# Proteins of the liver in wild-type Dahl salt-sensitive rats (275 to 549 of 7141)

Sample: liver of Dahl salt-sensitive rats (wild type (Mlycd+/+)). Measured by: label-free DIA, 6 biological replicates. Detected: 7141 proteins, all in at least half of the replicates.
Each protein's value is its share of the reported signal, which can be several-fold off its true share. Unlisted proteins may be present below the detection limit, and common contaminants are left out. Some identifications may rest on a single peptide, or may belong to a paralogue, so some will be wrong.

275. Cltc [700 ppm]
276. Rpl4 [700 ppm]
277. B2RYT7 [700 ppm]
278. Acot2 [700 ppm]
279. Ptms [690 ppm]
280. Psma4 [690 ppm]
281. Rdx [690 ppm]
282. D3ZAQ4 [680 ppm]
283. Aifm1 [680 ppm]
284. Dpys [680 ppm]
285. Aco1 [680 ppm]
286. Pon3 [670 ppm]
287. Psma1 [670 ppm]
288. Tmsb4x [670 ppm]
289. Prdx3 [670 ppm]
290. Rplp2 [670 ppm]
291. Akr1c13 [670 ppm]
292. Rps8 [660 ppm]
293. Rps7 [660 ppm]
294. Slc25a10 [660 ppm]
295. Uqcrc1 [660 ppm]
296. Sardh [660 ppm]
297. Rpl34 [650 ppm]
298. Sult1c1 [650 ppm]
299. Upb1 [650 ppm]
300. Eif4a1 [640 ppm]
301. Uqcrb [640 ppm]
302. Vim [640 ppm]
303. Rab11b [640 ppm]
304. Park7 [630 ppm]
305. Dhfr [630 ppm]
306. Dcxr [630 ppm]
307. Cmpk1 [630 ppm]
308. Rpl4-ps1 [630 ppm]
309. Gsto1 [620 ppm]
310. Lmna [620 ppm]
311. Alad [620 ppm]
312. Snd1 [620 ppm]
313. Fh [620 ppm]
314. Mat2a [610 ppm]
315. St13 [600 ppm]
316. Fabp7 [600 ppm]
317. A1i3 [600 ppm]
318. Apoe [600 ppm]
319. Ehhadh [600 ppm]
320. Cyb5r3 [600 ppm]
321. Myh9 [600 ppm]
322. Cyp2c23 [590 ppm]
323. Tufm [590 ppm]
324. Slc25a11 [590 ppm]
325. Rpl15 [580 ppm]
326. Akr1c1 [580 ppm]
327. Cox7c [580 ppm]
328. Hdlbp [580 ppm]
329. Cfl1 [580 ppm]
330. Copa [570 ppm]
331. Rpl14 [570 ppm]
332. Rps10 [570 ppm]
333. Lrrc59 [570 ppm]
334. Echs1 [560 ppm]
335. Sdha [560 ppm]
336. Actn1 [560 ppm]
337. Mt-co2 [560 ppm]
338. C3 [550 ppm]
339. Ran [550 ppm]
340. Nsdhl [550 ppm]
341. Prdx4 [550 ppm]
342. Stard10 [550 ppm]
343. Rpl22 [550 ppm]
344. Ctsc [530 ppm]
345. Shmt1 [530 ppm]
346. Oat [520 ppm]
347. Rpl18 [520 ppm]
348. Rab7a [520 ppm]
349. Fdps [520 ppm]
350. Auh [520 ppm]
351. Cmbl [520 ppm]
352. Psma7 [520 ppm]
353. Me1 [520 ppm]
354. Pcyt2 [510 ppm]
355. H2az1 [510 ppm]
356. Dlat [510 ppm]
357. Ndufv1 [510 ppm]
358. Suox [510 ppm]
359. Ugt1a5 [510 ppm]
360. Rps6 [510 ppm]
361. Dstn [500 ppm]
362. Atp5me [500 ppm]
363. Agl [500 ppm]
364. Acsl5 [500 ppm]
365. Atp5mk [500 ppm]
366. Cct6a [500 ppm]
367. Got1 [500 ppm]
368. Arf1 [500 ppm]
369. D4A5G8 [490 ppm]
370. Ech1 [490 ppm]
371. Afmid [490 ppm]
372. Ndufs1 [490 ppm]
373. Iah1 [490 ppm]
374. Rps3a [490 ppm]
375. Rack1 [480 ppm]
376. Myh10 [480 ppm]
377. Tmt1b [480 ppm]
378. Acaa1b [480 ppm]
379. Kyat3 [470 ppm]
380. Pbld [470 ppm]
381. Aadac [470 ppm]
382. Cyp2d1 [470 ppm]
383. Rpl9 [470 ppm]
384. Dnajc3 [470 ppm]
385. Taldo1 [470 ppm]
386. Ubb/Rps27a/Uba52/… [470 ppm]
387. Apmap [470 ppm]
388. Slc27a2 [460 ppm]
389. Sfxn1 [460 ppm]
390. Eef1d [460 ppm]
391. Q5U2Q3 – Ester hydrolase C11orf54 homolog [460 ppm]
392. Ggct [450 ppm]
393. Acox1 [450 ppm]
394. Tecr [450 ppm]
395. Fahd2a [450 ppm]
396. Bhmt2 [450 ppm]
397. Gstt2 [450 ppm]
398. Acaca [450 ppm]
399. Bckdha [450 ppm]
400. Gckr [440 ppm]
401. Lactb [440 ppm]
402. Hsd11b1 [440 ppm]
403. Ncl [440 ppm]
404. A0A8I6ABQ0 [440 ppm]
405. Ppp2r1a [430 ppm]
406. Kynu [430 ppm]
407. Tubb5 [430 ppm]
408. Fga [430 ppm]
409. Pgam1 [430 ppm]
410. Acss3 [430 ppm]
411. Nadk2 [430 ppm]
412. B2RZ72 [430 ppm]
413. Hyi [430 ppm]
414. Dhrs4 [420 ppm]
415. Hyou1 [420 ppm]
416. Dync1h1 [420 ppm]
417. Gdi2 [420 ppm]
418. LOC100911361 [420 ppm]
419. Gulo [410 ppm]
420. Erp29 [410 ppm]
421. Uqcrc2 [410 ppm]
422. Hal [410 ppm]
423. Csad [410 ppm]
424. Acox3 [410 ppm]
425. Abcb7 [410 ppm]
426. Maob [410 ppm]
427. Cct2 [410 ppm]
428. H1-5 [400 ppm]
429. Akr7a2 [400 ppm]
430. Amdhd1 [400 ppm]
431. Nherf1 [400 ppm]
432. Sar1b [400 ppm]
433. Mtarc2 [390 ppm]
434. Ugt2b37 [390 ppm]
435. Slc27a5 [390 ppm]
436. Eci1 [390 ppm]
437. Ssr1 [390 ppm]
438. Ces2a [390 ppm]
439. Slc2a2 [390 ppm]
440. Cct8 [380 ppm]
441. Mpst [380 ppm]
442. Myadm [380 ppm]
443. Hsd17b11 [380 ppm]
444. Pgls [380 ppm]
445. Hnrnpk [380 ppm]
446. Hmgcl [380 ppm]
447. Sccpdh [380 ppm]
448. Rpl3 [380 ppm]
449. Tmed9 [380 ppm]
450. Aox3 [370 ppm]
451. Ssr4 [370 ppm]
452. Sod2 [370 ppm]
453. A0A8I6A3Q1 [370 ppm]
454. Tubb2a [370 ppm]
455. Pcca [370 ppm]
456. Copb2 [370 ppm]
457. Mgst1 [370 ppm]
458. Ptbp1 [370 ppm]
459. Rps12l2 [370 ppm]
460. Glul [370 ppm]
461. Faah [370 ppm]
462. Glyat [370 ppm]
463. Anxa6 [370 ppm]
464. Fahd1 [370 ppm]
465. Tcp1 [370 ppm]
466. Rrbp1 [360 ppm]
467. Rac2 [360 ppm]
468. Acad11 [360 ppm]
469. Rab5c [360 ppm]
470. Rap1b [360 ppm]
471. Prkcsh [360 ppm]
472. Atp2a2 [360 ppm]
473. Rps20 [360 ppm]
474. Slc25a3 [360 ppm]
475. Rps14 [360 ppm]
476. Tgm2 [350 ppm]
477. Actr3 [350 ppm]
478. Dbt [350 ppm]
479. Ttr [350 ppm]
480. Cct7 [350 ppm]
481. Psmb1 [350 ppm]
482. Gstk1 [350 ppm]
483. Sat2 [350 ppm]
484. Carhsp1 [350 ppm]
485. P56571 – ES1 protein homolog, mitochondrial [350 ppm]
486. Psmc1 [350 ppm]
487. Hacl1 [350 ppm]
488. Cpt2 [340 ppm]
489. Ddah1 [340 ppm]
490. Acad8 [340 ppm]
491. Abat [340 ppm]
492. Anxa3 [340 ppm]
493. Rpl24 [340 ppm]
494. Bbox1 [340 ppm]
495. Por [330 ppm]
496. Ndufa13 [330 ppm]
497. Cndp2 [330 ppm]
498. Glyatl1 [330 ppm]
499. Gne [330 ppm]
500. Cyp2c6-ps2 [330 ppm]
501. Tfg [320 ppm]
502. Serpina3l [320 ppm]
503. Cyp2a2 [320 ppm]
504. Pls3 [320 ppm]
505. Abtb3 [320 ppm]
506. Atp5mpl [320 ppm]
507. Pon1 [320 ppm]
508. Atp1a1 [320 ppm]
509. Cyp2c6 [320 ppm]
510. B2RZD1 [320 ppm]
511. Ndufb4 [320 ppm]
512. Rad23b [320 ppm]
513. Psma3 [320 ppm]
514. Nme3 [310 ppm]
515. Ugt2b15 [310 ppm]
516. Cct5 [310 ppm]
517. Coq8a [310 ppm]
518. Canx [310 ppm]
519. Vcl [310 ppm]
520. Xdh [310 ppm]
521. Ttpa [310 ppm]
522. Ywhae [310 ppm]
523. Suclg1 [310 ppm]
524. Ndufb10 [310 ppm]
525. Ppid [300 ppm]
526. Eef1g [300 ppm]
527. Psmb2 [300 ppm]
528. Uqcrfs1 [300 ppm]
529. Rbp1 [300 ppm]
530. Hao2 [300 ppm]
531. Ctsd [300 ppm]
532. Cyp4f1 [300 ppm]
533. Ndufv2 [300 ppm]
534. Rpl36 [300 ppm]
535. Ndufa10 [300 ppm]
536. Parp14 [300 ppm]
537. Galk1 [300 ppm]
538. Dpp3 [300 ppm]
539. Rpl23a [300 ppm]
540. Msra [300 ppm]
541. Cct3 [290 ppm]
542. Ndufa3-ps3 [290 ppm]
543. Fmo3 [290 ppm]
544. Arpc5 [290 ppm]
545. Lman2 [290 ppm]
546. Aprt [290 ppm]
547. Eif5a [290 ppm]
548. Atic [290 ppm]
549. Rplp0 [290 ppm]